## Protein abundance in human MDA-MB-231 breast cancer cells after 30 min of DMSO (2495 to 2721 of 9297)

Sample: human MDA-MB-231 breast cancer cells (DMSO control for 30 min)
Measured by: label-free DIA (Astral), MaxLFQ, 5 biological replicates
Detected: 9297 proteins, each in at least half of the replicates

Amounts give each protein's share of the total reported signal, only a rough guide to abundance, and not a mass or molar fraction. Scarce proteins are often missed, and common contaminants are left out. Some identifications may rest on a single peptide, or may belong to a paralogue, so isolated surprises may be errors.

MRPL47 (Large ribosomal subunit protein uL29m): 43 ppm; VKORC1L1 (Vitamin K epoxide reductase complex subunit 1-like protein 1): 43 ppm; MVK (Mevalonate kinase): 43 ppm; FN3KRP (Ketosamine-3-kinase): 43 ppm; SPC25 (Kinetochore protein Spc25): 43 ppm; NT5DC1 (5'-nucleotidase domain-containing protein 1): 43 ppm; EXOSC10 (Exosome complex component 10): 43 ppm; CIAO1 (Probable cytosolic iron-sulfur protein assembly protein CIAO1): 43 ppm; PMPCB (Mitochondrial-processing peptidase subunit beta): 43 ppm.
MSTO1 (Protein misato homolog 1): 43 ppm; DDX56 (Probable ATP-dependent RNA helicase DDX56): 43 ppm; ATP5F1E/ATP5F1EP2 (ATP synthase F(1) complex subunit epsilon, mitochondrial): 43 ppm; ABCF3 (ATP-binding cassette sub-family F member 3): 43 ppm; PCK2 (Phosphoenolpyruvate carboxykinase [GTP], mitochondrial): 43 ppm; BMS1 (Ribosome biogenesis protein BMS1 homolog): 43 ppm; TUBGCP2 (Gamma-tubulin complex component 2): 43 ppm; RETSAT (All-trans-retinol 13,14-reductase): 43 ppm; STX4 (Syntaxin-4): 43 ppm.
TNPO3 (Transportin-3): 43 ppm; NCK1 (SH2/SH3 adapter protein NCK1): 43 ppm; TRIP6 (Thyroid receptor-interacting protein 6): 43 ppm; GALK1 (Galactokinase): 43 ppm; DCAF8 (DDB1- and CUL4-associated factor 8): 43 ppm; THEM6 (Protein THEM6): 43 ppm; PLCB3 (1-phosphatidylinositol 4,5-bisphosphate phosphodiesterase beta-3): 43 ppm; STUB1 (E3 ubiquitin-protein ligase CHIP): 42 ppm; CDC27 (Cell division cycle protein 27 homolog): 42 ppm.
GNL3 (Guanine nucleotide-binding protein-like 3): 42 ppm; C8orf33 (UPF0488 protein C8orf33): 42 ppm; USP15 (Ubiquitin carboxyl-terminal hydrolase 15): 42 ppm; RPS29 (Small ribosomal subunit protein uS14): 42 ppm; SEH1L (Nucleoporin SEH1): 42 ppm; TP53BP1 (TP53-binding protein 1): 42 ppm; CLUH (Clustered mitochondria protein homolog): 42 ppm; COMMD6 (COMM domain-containing protein 6): 42 ppm; AASDHPPT (L-aminoadipate-semialdehyde dehydrogenase-phosphopantetheinyl transferase): 42 ppm.
MBD3 (Methyl-CpG-binding domain protein 3): 42 ppm; UBXN6 (UBX domain-containing protein 6): 42 ppm; TMEM167A (Protein kish-A): 42 ppm; ARFGAP2 (ADP-ribosylation factor GTPase-activating protein 2): 42 ppm; SART3 (Spliceosome associated factor 3, U4/U6 recycling protein): 42 ppm; KIAA1217 (Sickle tail protein homolog): 42 ppm; URM1 (Ubiquitin-related modifier 1): 42 ppm; PRXL2A (Peroxiredoxin-like 2A): 42 ppm; RBX1 (E3 ubiquitin-protein ligase RBX1): 42 ppm.
CLPX (ATP-dependent clpX-like chaperone, mitochondrial): 42 ppm; NFKB1 (Nuclear factor NF-kappa-B p105 subunit): 42 ppm; FTSJ3 (pre-rRNA 2'-O-ribose RNA methyltransferase FTSJ3): 42 ppm; WDR44 (WD repeat-containing protein 44): 42 ppm; AKAP8L (A-kinase anchor protein 8-like): 42 ppm; UBE3C (Ubiquitin-protein ligase E3C): 42 ppm; CLIC3 (Chloride intracellular channel protein 3): 42 ppm; RNF213 (E3 ubiquitin-protein ligase RNF213): 42 ppm; NCDN (Neurochondrin): 42 ppm.
ACADM (Medium-chain specific acyl-CoA dehydrogenase, mitochondrial): 42 ppm; TMA16 (Translation machinery-associated protein 16): 42 ppm; RRP15 (RRP15-like protein): 42 ppm; GNB4 (Guanine nucleotide-binding protein subunit beta-4): 42 ppm; TJP1 (Tight junction protein 1): 42 ppm; PDS5B (Sister chromatid cohesion protein PDS5 homolog B): 42 ppm; NDUFS5 (NADH dehydrogenase [ubiquinone] iron-sulfur protein 5): 42 ppm; SYMPK (Symplekin): 42 ppm; RECQL (ATP-dependent DNA helicase Q1): 42 ppm.
HYI (Putative hydroxypyruvate isomerase): 42 ppm; ACSF2 (Medium-chain acyl-CoA ligase ACSF2, mitochondrial): 42 ppm; PRKAA1 (5'-AMP-activated protein kinase catalytic subunit alpha-1): 41 ppm; BRD4 (Bromodomain-containing protein 4): 41 ppm; DIS3 (Exosome complex exonuclease RRP44): 41 ppm; PPM1A (Protein phosphatase 1A): 41 ppm; CUL4A (Cullin-4A): 41 ppm; EIF1AX (Eukaryotic translation initiation factor 1A, X-chromosomal): 41 ppm; PPP1R8 (Nuclear inhibitor of protein phosphatase 1): 41 ppm.
PHAX (Phosphorylated adapter RNA export protein): 41 ppm; PLOD2 (Procollagen-lysine,2-oxoglutarate 5-dioxygenase 2): 41 ppm; DOHH (Deoxyhypusine hydroxylase): 41 ppm; SCAF8 (SR-related and CTD-associated factor 8): 41 ppm; EPS15L1 (Epidermal growth factor receptor substrate 15-like 1): 41 ppm; MTERF4 (Transcription termination factor 4, mitochondrial): 41 ppm; POLD3 (DNA polymerase delta subunit 3): 41 ppm; JMJD6 (Bifunctional arginine demethylase and lysyl-hydroxylase JMJD6): 41 ppm; LOXL2 (Lysyl oxidase homolog 2): 41 ppm.
MICAL2 ([F-actin]-monooxygenase MICAL2): 41 ppm; TPRKB (EKC/KEOPS complex subunit TPRKB): 41 ppm; DDX19A (ATP-dependent RNA helicase DDX19A): 41 ppm; KIF23 (Kinesin-like protein KIF23): 41 ppm; GOLPH3 (Golgi phosphoprotein 3): 41 ppm; MRPL45 (Large ribosomal subunit protein mL45): 41 ppm; CHID1 (Chitinase domain-containing protein 1): 41 ppm; CHCHD4 (Mitochondrial intermembrane space import and assembly protein 40): 41 ppm; PPP1R2 (Protein phosphatase inhibitor 2): 41 ppm.
APPL1 (DCC-interacting protein 13-alpha): 41 ppm; TM9SF1 (Transmembrane 9 superfamily member 1): 41 ppm; RAB11A (Ras-related protein Rab-11A): 41 ppm; SEPTIN6 (Septin-6): 41 ppm; PLAT (Tissue-type plasminogen activator): 41 ppm; AP1S2 (AP-1 complex subunit sigma-2): 41 ppm; ACAA2 (3-ketoacyl-CoA thiolase, mitochondrial): 41 ppm; NOC3L (Nucleolar complex protein 3 homolog): 41 ppm; SIGMAR1 (Sigma non-opioid intracellular receptor 1): 41 ppm.
MAST4 (Microtubule-associated serine/threonine-protein kinase 4): 41 ppm; NRM (Nurim): 41 ppm; POLR2D (DNA-directed RNA polymerase II subunit RPB4): 40 ppm; PSMG1 (Proteasome assembly chaperone 1): 40 ppm; PTPN12 (Tyrosine-protein phosphatase non-receptor type 12): 40 ppm; BAIAP2 (BAR/IMD domain-containing adapter protein 2): 40 ppm; SACM1L (Phosphatidylinositol-3-phosphatase SAC1): 40 ppm; DNASE2 (Deoxyribonuclease-2-alpha): 40 ppm; PIH1D1 (PIH1 domain-containing protein 1): 40 ppm.
ERC1 (ELKS/Rab6-interacting/CAST family member 1): 40 ppm; ATP6AP2 (Renin receptor): 40 ppm; LUZP1 (Leucine zipper protein 1): 40 ppm; EXOC4 (Exocyst complex component 4): 40 ppm; LRRFIP2 (Leucine-rich repeat flightless-interacting protein 2): 40 ppm; RRP9 (U3 small nucleolar RNA-interacting protein 2): 40 ppm; DCK (Deoxycytidine kinase): 40 ppm; MRPL51 (Large ribosomal subunit protein mL51): 40 ppm; CEP55 (Centrosomal protein of 55 kDa): 40 ppm.
MIA3 (Transport and Golgi organization protein 1 homolog): 40 ppm; GLCE (D-glucuronyl C5-epimerase): 40 ppm; NOL9 (Polynucleotide 5'-hydroxyl-kinase NOL9): 40 ppm; POLR2H (DNA-directed RNA polymerases I, II, and III subunit RPABC3): 40 ppm; ATP6V1F (V-type proton ATPase subunit F): 40 ppm; AURKA (Aurora kinase A): 40 ppm; RAD21 (Double-strand-break repair protein rad21 homolog): 40 ppm; CTSL (Procathepsin L): 40 ppm; NFKB2 (Nuclear factor NF-kappa-B p100 subunit): 40 ppm.
ARGLU1 (Arginine and glutamate-rich protein 1): 40 ppm; CHMP1A (Charged multivesicular body protein 1a): 40 ppm; TP53I11 (Tumor protein p53-inducible protein 11): 40 ppm; HECTD1 (E3 ubiquitin-protein ligase HECTD1): 40 ppm; NFKBIE (NF-kappa-B inhibitor epsilon): 40 ppm; TNFAIP2 (Tumor necrosis factor alpha-induced protein 2): 40 ppm; FHIP2A (FHF complex subunit HOOK interacting protein 2A): 40 ppm; MEMO1 (Protein MEMO1): 40 ppm; UFC1 (Ubiquitin-fold modifier-conjugating enzyme 1): 40 ppm.
LAGE3 (EKC/KEOPS complex subunit LAGE3): 40 ppm; SYNJ2 (Synaptojanin-2): 40 ppm; MAP7D1 (MAP7 domain-containing protein 1): 40 ppm; CREB1 (Cyclic AMP-responsive element-binding protein 1): 40 ppm; ASAH1 (Acid ceramidase): 40 ppm; MRPL2 (Large ribosomal subunit protein uL2m): 40 ppm; ZNRD2 (Protein ZNRD2): 40 ppm; AAAS (Aladin): 40 ppm; GPKOW (G-patch domain and KOW motifs-containing protein): 40 ppm.
ATG7 (Ubiquitin-like modifier-activating enzyme ATG7): 40 ppm; COMMD1 (COMM domain-containing protein 1): 40 ppm; BET1 (BET1 homolog): 39 ppm; LARP4 (La-related protein 4): 39 ppm; LIMS1 (LIM and senescent cell antigen-like-containing domain protein 1): 39 ppm; EMC4 (ER membrane protein complex subunit 4): 39 ppm; NDUFA2 (NADH dehydrogenase [ubiquinone] 1 alpha subcomplex subunit 2): 39 ppm; LIMCH1 (LIM and calponin homology domains-containing protein 1): 39 ppm; TSC22D1 (TSC22 domain family protein 1): 39 ppm.
QRICH1 (Transcriptional regulator QRICH1): 39 ppm; MRPL1 (Large ribosomal subunit protein uL1m): 39 ppm; LSM14B (Protein LSM14 homolog B): 39 ppm; BPHL (Serine hydrolase BPHL): 39 ppm; MRPL17 (Large ribosomal subunit protein bL17m): 39 ppm; UTRN (Utrophin): 39 ppm; PES1 (Pescadillo homolog): 39 ppm; GNL1 (Guanine nucleotide-binding protein-like 1): 39 ppm; EMC2 (ER membrane protein complex subunit 2): 39 ppm.
LUC7L3 (Luc7-like protein 3): 39 ppm; MRPS27 (Small ribosomal subunit protein mS27): 39 ppm; ME3 (NADP-dependent malic enzyme, mitochondrial): 39 ppm; CMTR1 (Cap-specific mRNA (nucleoside-2'-O-)-methyltransferase 1): 39 ppm; GSTZ1 (Maleylacetoacetate isomerase): 39 ppm; ERCC2 (General transcription and DNA repair factor IIH helicase subunit XPD): 39 ppm; CD46 (Membrane cofactor protein): 39 ppm; PACSIN3 (Protein kinase C and casein kinase substrate in neurons protein 3): 39 ppm; TMX3 (Protein disulfide-isomerase TMX3): 39 ppm.
FMR1 (Fragile X messenger ribonucleoprotein 1): 39 ppm; ADAM10 (Disintegrin and metalloproteinase domain-containing protein 10): 39 ppm; ATG3 (Ubiquitin-like-conjugating enzyme ATG3): 39 ppm; SSU72 (RNA polymerase II subunit A C-terminal domain phosphatase SSU72): 39 ppm; MAIP1 (m-AAA protease-interacting protein 1, mitochondrial): 39 ppm; VPS25 (Vacuolar protein-sorting-associated protein 25): 39 ppm; BICD2 (Protein bicaudal D homolog 2): 39 ppm; CARD19 (Caspase recruitment domain-containing protein 19): 39 ppm; MRPS28 (Small ribosomal subunit protein bS1m): 39 ppm.
MRPS14 (Small ribosomal subunit protein uS14m): 39 ppm; SHMT1 (Serine hydroxymethyltransferase, cytosolic): 39 ppm; TRIM21 (E3 ubiquitin-protein ligase TRIM21): 39 ppm; SASH1 (SAM and SH3 domain-containing protein 1): 39 ppm; PPCS (Phosphopantothenate--cysteine ligase): 39 ppm; CDS2 (Phosphatidate cytidylyltransferase 2): 39 ppm; SLTM (SAFB-like transcription modulator): 39 ppm; GGH (Gamma-glutamyl hydrolase): 39 ppm; PCNT (Pericentrin): 39 ppm.
SRP19 (Signal recognition particle 19 kDa protein): 38 ppm; SMARCE1 (SWI/SNF-related matrix-associated actin-dependent regulator of chromatin subfamily E member 1): 38 ppm; IGFBP4 (Insulin-like growth factor-binding protein 4): 38 ppm; YTHDC1 (YTH domain-containing protein 1): 38 ppm; WDR5 (WD repeat-containing protein 5): 38 ppm; EPS15 (Epidermal growth factor receptor substrate 15): 38 ppm; CETN3 (Centrin-3): 38 ppm; SIN3A (Paired amphipathic helix protein Sin3a): 38 ppm; TSPAN3 (Tetraspanin-3): 38 ppm.
UBQLN2 (Ubiquilin-2): 38 ppm; GNG5 (Guanine nucleotide-binding protein G(I)/G(S)/G(O) subunit gamma-5): 38 ppm; PSMG3 (Proteasome assembly chaperone 3): 38 ppm; ZW10 (Centromere/kinetochore protein zw10 homolog): 38 ppm; HDDC2 (5'-deoxynucleotidase HDDC2): 38 ppm; COMMD3 (COMM domain-containing protein 3): 38 ppm; SNX9 (Sorting nexin-9): 38 ppm; DRG2 (Developmentally-regulated GTP-binding protein 2): 38 ppm; GAPVD1 (GTPase-activating protein and VPS9 domain-containing protein 1): 38 ppm.
ALDH3A2 (Aldehyde dehydrogenase family 3 member A2): 38 ppm; NUP107 (Nuclear pore complex protein Nup107): 38 ppm; GPX8 (Probable glutathione peroxidase 8): 38 ppm; VPS35L (VPS35 endosomal protein-sorting factor-like): 38 ppm; KIFC1 (Kinesin-like protein KIFC1): 38 ppm; SNRPB2 (U2 small nuclear ribonucleoprotein B''): 38 ppm; LRCH3 (DISP complex protein LRCH3): 38 ppm; XPO7 (Exportin-7): 38 ppm; IDH3G (Isocitrate dehydrogenase [NAD] subunit gamma, mitochondrial): 38 ppm.
KRR1 (KRR1 small subunit processome component homolog): 38 ppm; DDX24 (ATP-dependent RNA helicase DDX24): 38 ppm; OGA (Protein O-GlcNAcase): 38 ppm; WDR82 (WD repeat-containing protein 82): 38 ppm; TMEM214 (Transmembrane protein 214): 38 ppm; ZCCHC8 (Zinc finger CCHC domain-containing protein 8): 38 ppm; DNAJA3 (DnaJ homolog subfamily A member 3, mitochondrial): 38 ppm; CUL1 (Cullin-1): 38 ppm; MOV10 (Helicase MOV-10): 38 ppm.
TRIP11 (Thyroid receptor-interacting protein 11): 38 ppm; MAP1S (Microtubule-associated protein 1S): 38 ppm.